**PA0370 Ribosomal RNA small subunit methyltransferase D in Pseudomonas aeruginosa**

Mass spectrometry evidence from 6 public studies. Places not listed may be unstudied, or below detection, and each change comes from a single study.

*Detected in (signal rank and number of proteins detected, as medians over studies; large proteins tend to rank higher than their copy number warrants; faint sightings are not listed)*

- cultured cells (Pseudomonas aeruginosa with Pseudomonas phage WCHPA-P1) — no. 1100 of 3400 (1 study)
- cultured cells — no. 1300 of 3800 (5 studies, 1100 to 1700)
- cultured cells (Pseudomonas aeruginosa with Pseudomonas phage phiKZ) — no. 1800 of 3300 (1 study)

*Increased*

- Pseudomonas aeruginosa clinical isolate LESB58 grown in cation-adjusted Mueller-Hinton broth | carbenicillin (4 h) vs untreated 4 h control | 1.8× (n=4)

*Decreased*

- Pseudomonas aeruginosa clinical isolate LESB58 grown in cation-adjusted Mueller-Hinton broth | hydrogen peroxide (2 h) vs untreated 2 h control | 1.9× (n=4)